== Proteins detected in Desulfonema limicola cells grown on butyrate ==

Desulfonema limicola is a filamentous, gliding sulfate-reducing bacterium of the family Desulfobacteraceae, a group that oxidizes organic substrates completely to CO2 while reducing sulfate to sulfide. Cells were grown under strictly anoxic, sulfate-reducing conditions with butyrate as the carbon and energy source. Cell lysates were digested with trypsin and analysed by shotgun LC-MS/MS on an ion trap, with proteins quantified by spectral counts.

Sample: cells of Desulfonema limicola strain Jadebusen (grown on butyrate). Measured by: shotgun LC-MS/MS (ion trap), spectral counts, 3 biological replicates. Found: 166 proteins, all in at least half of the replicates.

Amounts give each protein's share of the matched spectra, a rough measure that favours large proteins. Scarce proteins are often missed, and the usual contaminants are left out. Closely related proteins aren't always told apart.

1. fhs – Formate--tetrahydrofolate ligase; 120000 ppm
2. aprA – Adenylylsulfate reductase, subunit alpha; 75000 ppm
3. groL – Chaperonin GroEL; 63000 ppm
4. dsrA – Sulfite reductase, dissimilatory-type, subunit alpha; 55000 ppm
5. sat – sulfate adenylyltransferase; 38000 ppm
6. atpD – ATP synthase subunit beta; 37000 ppm
7. atpA – ATP synthase subunit alpha; 29000 ppm
8. folD – Bifunctional protein FolD; 25000 ppm
9. aroF3 – Phospho-2-dehydro-3-deoxyheptonate aldolase; 22000 ppm
10. qmoB – Quinone interacting membrane bound oxidoreductase, subunit B; 17000 ppm
11. dsrB – Sulfite reductase, dissimilatory-type, subunit beta; 14000 ppm
12. acdA1 – Acyl-CoA dehydrogenase; 13000 ppm
13. dnl_07800 – Immunoglobulin-like fold-containing and DUF5011; 13000 ppm
14. cdhD – Acetyl-CoA decarbonylase/synthase complex, subunit delta; 13000 ppm
15. mdh – Malate dehydrogenase; 12000 ppm
16. dnl_54330 – AMP binding domains-containing protein; 12000 ppm
17. etfA1 – Electron transfer flavoprotein, subunit alpha; 11000 ppm
18. adk – Adenylate kinase; 11000 ppm
19. dnl_32720 – Uncharacterized protein; 11000 ppm
20. aprB – Adenylylsulfate reductase, subunit beta; 11000 ppm
21. cdhE – Acetyl-CoA decarbonylase/synthase complex, subunit gamma; 11000 ppm
22. dnl_46020 – Terpenoid cyclase domain-containing protein; 10000 ppm
23. qmoA – Quinone interacting membrane bound oxidoreductase, subunit A; 9800 ppm
24. rplL – Large ribosomal subunit protein bL12; 9100 ppm
25. dfx – Desulfoferrodoxin; 9100 ppm
26. acdA4 – Acyl-CoA dehydrogenase; 9000 ppm
27. cdhC – CO-methylating acetyl-CoA synthase; 8900 ppm
28. tuf1 – Elongation factor Tu; 8800 ppm
29. dnaK – Chaperone protein DnaK; 8600 ppm
30. dnl_40960 – Ig domain-containing protein; 8000 ppm
31. fumA – Fumarate hydratase class I; 7700 ppm
32. dnl_16480 – Pyruvate carboxylase subunit B, PycB-like; 7200 ppm
33. fsaA – Probable transaldolase; 7200 ppm
34. dnl_32590 – Pterin-binding domain-containing protein; 6100 ppm
35. cdhA – Carbon monoxide dehydrogenase; 5900 ppm
36. dnl_07820 – Immunoglobulin-like fold-containing; 5400 ppm
37. dnl_32750 – Phasin family protein; 5300 ppm
38. rpsA1 – Small ribosomal subunit protein bS1; 5100 ppm
39. eno – Enolase; 4600 ppm
40. rnfC2 – Ion-translocating oxidoreductase complex, subunit C; 4500 ppm
41. por – Pyruvate:ferredoxin oxidoreductase; 4500 ppm
42. dnl_40510 – Pre-peptidase C-terminal domain-containing protein; 4400 ppm
43. dnl_52680 – Leucine-binding domain-containing protein; 4100 ppm
44. dnl_33180 – Stress response protein; 3900 ppm
45. pckA – Phosphoenolpyruvate carboxykinase (ATP); 3900 ppm
46. dnl_45100 – Ferritin-like domain-containing protein; 3800 ppm
47. dnl_51930 – Acetyl-CoA acetyltransferase; 3800 ppm
48. acdA3 – 3-methylmercaptopropionyl-CoA dehydrogenase; 3500 ppm
49. dnl_49540 – Sulfurtransferase TusA-like domain-containing protein; 3400 ppm
50. purH – Bifunctional purine biosynthesis protein; 3400 ppm
51. serC – Phosphoserine aminotransferase; 3400 ppm
52. dnl_57470 – Methylenetetrahydrofolate reductase; 3300 ppm
53. sucD – Succinate--CoA ligase; 3300 ppm
54. dnl_02670 – Penicillin acylase family protein; 3300 ppm
55. dnl_53040 – Dinitrogenase iron-molybdenum cofactor domain-containing protein; 3200 ppm
56. rho – Transcription termination factor Rho; 3200 ppm
57. dnl_63590 – Extracellular solute-binding protein, family 5; 3100 ppm
58. dnl_25360 – PspA/IM30 family protein; 3100 ppm
59. aor1 – Tungsten-containing aldehyde:ferredoxin oxidoreductase; 3100 ppm
60. rnfG2 – Ion-translocating oxidoreductase complex subunit G; 3100 ppm
61. sucC – Succinate--CoA ligase; 2900 ppm
62. dnl_54780 – Amino acid ABC transporter, substrate-binding protein; 2900 ppm
63. tsf – Elongation factor Ts; 2900 ppm
64. etfB1 – Electron transfer flavoprotein, subunit beta; 2700 ppm
65. dnl_24460 – Glyxalase domain-containing protein; 2700 ppm
66. mce – Methylmalonyl-CoA epimerase; 2700 ppm
67. dnl_28460 – Uncharacterized protein; 2600 ppm
68. dnl_43310 – Amino acid ABC transporter, substrate binding protein; 2600 ppm, seen in 2 of 3
69. dnl_25370 – Bacterial sensory transduction regulator; 2600 ppm, seen in 2 of 3
70. dnl_27490 – Leucine-binding domain-containing protein; 2400 ppm
71. dnl_43570 – Uncharacterized protein; 2400 ppm
72. hbd – 3-hydroxybutyryl-CoA dehydrogenase; 2400 ppm
73. metK2 – S-adenosylmethionine synthase; 2400 ppm
74. dnl_24960 – Uncharacterized protein; 2400 ppm
75. glnA – Glutamine synthetase; 2400 ppm
76. dnl_27470 – Phenylacetate-coenzyme A ligase; 2400 ppm
77. dnl_07790 – EF-Hand calcium-binding site-containing; 2200 ppm
78. dnl_52400 – Thioesterase superfamily protein; 2100 ppm
79. serA1 – D-3-phosphoglycerate dehydrogenase; 2100 ppm
80. dnl_49670 – Universal stress protein A; 2100 ppm, seen in 2 of 3
81. dnl_40200 – CBS domain-containing protein; 2000 ppm
82. dnl_11690 – Amino acid-binding ACT domain-containing protein; 2000 ppm
83. dnl_49110 – DUF4198; 2000 ppm
84. dnl_49440 – Beta-lactamase domain protein; 1900 ppm
85. katA – Catalase; 1900 ppm
86. dnl_49520 – Pyridine nucleotide-disulfide oxidoreductase; 1900 ppm
87. ilvE2 – Branched-chain-amino-acid aminotransferase; 1900 ppm
88. tmcD – Tmc redox complex, Uncharacterized protein; 1900 ppm
89. dnl_32670 – GAF sensor domain-containing protein; 1900 ppm
90. fusA2 – Elongation factor G; 1700 ppm, seen in 2 of 3
91. pdxS – Pyridoxal 5'-phosphate synthase subunit PdxS; 1700 ppm
92. acsA1 – Acetate--CoA ligase; 1700 ppm
93. glnH – Glutamine ABC transporter, glutamine-binding protein; 1700 ppm
94. dnl_17890 – TRAP transporter, receptor protein; 1700 ppm
95. dnl_04620 – DUF1638; 1700 ppm
96. dnl_54760 – Alginate export domain-containing protein; 1700 ppm
97. dnl_01830 – Cell adhesion related domain (CARDB)-containing protein; 1700 ppm
98. aroE2 – Shikimate dehydrogenase (NADP(+)); 1700 ppm
99. dsrK – Redox complex linked to DsrAB, iron-sulfur binding subunit; 1700 ppm
100. dnl_49230 – Outer membrane efflux protein domain-containing protein; 1600 ppm
101. thlA – Acetyl-CoA acetyltransferase; 1600 ppm, seen in 2 of 3
102. groS – Co-chaperonin GroES; 1500 ppm
103. dnl_22110 – Antibiotic biosynthesis monooxygenase domain-containing protein; 1500 ppm
104. cobT – Nicotinate-nucleotide--dimethylbenzimidazole phosphoribosyltransferase; 1500 ppm
105. dnl_16150 – CGGC domain-containing protein; 1500 ppm, seen in 2 of 3
106. trxA2 – Thioredoxin; 1500 ppm
107. dnl_05790 – Formate dehydrogenase domain-containing protein; 1400 ppm
108. sdhB – Succinate dehydrogenase and fumarate reductase iron-sulfur protein; 1400 ppm
109. dnl_55950 – PilC beta-propeller domain-containing protein; 1400 ppm
110. dnl_57830 – UCP028235; 1400 ppm
111. tig – Trigger factor; 1400 ppm
112. dnl_45980 – Long-chain fatty acid-CoA ligase; 1400 ppm
113. dnl_51730 – Methylene-tetrahydrofolate reductase C terminal domain-containing protein; 1400 ppm
114. dnl_48550 – Trimethylamine methyltransferase; 1400 ppm
115. dnl_53030 – Dinitrogenase iron-molybdenum cofactor domain-containing protein; 1200 ppm
116. sbm – methylmalonyl-CoA mutase; 1200 ppm
117. dnl_49470 – DsrE/F-like protein domain-containing protein; 1200 ppm
118. dnl_46010 – Cohesin domain-containing protein; 1200 ppm
119. icmF – Fused isobutyryl-CoA mutase; 1200 ppm
120. dnl_54910 – Molybdenum formylmethanofuran dehydrogenase domain-containing protein; 1200 ppm, seen in 2 of 3
121. rplI – Large ribosomal subunit protein bL9; 1200 ppm, seen in 2 of 3
122. bcd – Cyclohex-1-ene-1-carbonyl-CoA dehydrogenase; 1000 ppm, seen in 2 of 3
123. rbr – Rubrerythrin; 1000 ppm, seen in 2 of 3
124. atpG – ATP synthase gamma chain; 1000 ppm, seen in 2 of 3
125. pepT – Peptidase T; 990 ppm, seen in 2 of 3
126. tkt – Transketolase; 990 ppm, seen in 2 of 3
127. dnl_16600 – TonB-dependent receptor; 980 ppm
128. atpH – ATP synthase subunit delta; 980 ppm
129. dnl_28430 – TerD domain-containing protein; 970 ppm, seen in 2 of 3
130. tmcB – Tmc redox complex, cytoplasmic iron-sulfur protein; 970 ppm, seen in 2 of 3
131. crt – Short-chain-enoyl-CoA hydratase; 960 ppm
132. dnl_38940 – ZU5 domain-containing protein; 960 ppm
133. ahcY2 – Adenosylhomocysteinase; 960 ppm
134. dnl_52160 – Enoyl-CoA hydratase domain-containing protein 3, mitochondrial; 960 ppm
135. atoB – Acetyl-CoA acetyltransferase; 960 ppm
136. rplJ – Large ribosomal subunit protein uL10; 950 ppm
137. dnl_04370 – Uncharacterized protein; 950 ppm
138. metF – Methylenetetrahydrofolate reductase; 950 ppm
139. dnl_52780 – Uncharacterized protein; 940 ppm, seen in 2 of 3
140. dnl_35290 – Type IV secretion system protein, VipA-like; 940 ppm, seen in 2 of 3
141. ctpA – Carboxy-terminal-processing protease; 930 ppm, seen in 2 of 3
142. dnl_27060 – Rhodanese-like domain-containing protein; 930 ppm, seen in 2 of 3
143. dnl_28010 – Bifunctional purine biosynthesis protein PurH domain-containing protein; 920 ppm, seen in 2 of 3
144. dnl_45070 – Chaperone protein, DnaK-like; 920 ppm, seen in 2 of 3
145. trpB1 – Tryptophan synthase beta chain; 750 ppm, seen in 2 of 3
146. rrf – Response regulator protein; 740 ppm, seen in 2 of 3
147. trxB1 – Thioredoxin reductase; 740 ppm, seen in 2 of 3
148. dnl_07810 – Carbohydrate-binding domain-containing protein; 730 ppm, seen in 2 of 3
149. dnl_52970 – Extracellular solute-binding protein, family 5; 730 ppm, seen in 2 of 3
150. aroA – 3-phosphoshikimate 1-carboxyvinyltransferase; 730 ppm, seen in 2 of 3
151. hcp – Hydroxylamine reductase; 730 ppm, seen in 2 of 3
152. dnl_45020 – Iron-sulfur cluster carrier protein; 720 ppm
153. panB – 3-methyl-2-oxobutanoate hydroxymethyltransferase; 720 ppm
154. dnl_53020 – CobQ/CobB/MinD/ParA nucleotide binding domain-containing protein; 720 ppm
155. pheA – Bifunctional chorismate mutase/prephenate dehydratase; 720 ppm
156. dnl_27010 – Uncharacterized protein; 720 ppm, seen in 2 of 3
157. aroC – Chorismate synthase; 720 ppm, seen in 2 of 3
158. dnl_08290 – SH3-like and AMIN domains-containing; 700 ppm, seen in 2 of 3
159. dnaN – Beta sliding clamp; 700 ppm, seen in 2 of 3
160. prs – Ribose-phosphate pyrophosphokinase; 700 ppm, seen in 2 of 3
161. dnl_50070 – Immunoglobulin-like fold-containing; 700 ppm, seen in 2 of 3
162. ldhA – Lactate dehydrogenase, subunit alpha; 700 ppm, seen in 2 of 3
163. dctP1 – C4-TRAP dicarboxylate transporter periplasmatic binding protein; 700 ppm, seen in 2 of 3
164. dnl_37740 – DUF4242; 700 ppm, seen in 2 of 3
165. degP – Probable periplasmic serine endoprotease DegP-like; 700 ppm, seen in 2 of 3
166. rplY – Large ribosomal subunit protein bL25; 700 ppm, seen in 2 of 3

The most abundant proteins are the core of dissimilatory sulfate reduction (Sat, AprAB, DsrAB and the QmoAB complex), together with enzymes of the Wood-Ljungdahl pathway (formate-tetrahydrofolate ligase, FolD and the acetyl-CoA decarbonylase/synthase subunits), which complete oxidizers run in the oxidative direction to convert acetyl-CoA to CO2. Enzymes for beta-oxidation of butyrate, including several acyl-CoA dehydrogenases, an electron transfer flavoprotein, enoyl-CoA hydratase and acetyl-CoA acetyltransferases, are also detected. The shotgun analysis covers mainly the soluble proteome, so integral membrane proteins are likely under-represented.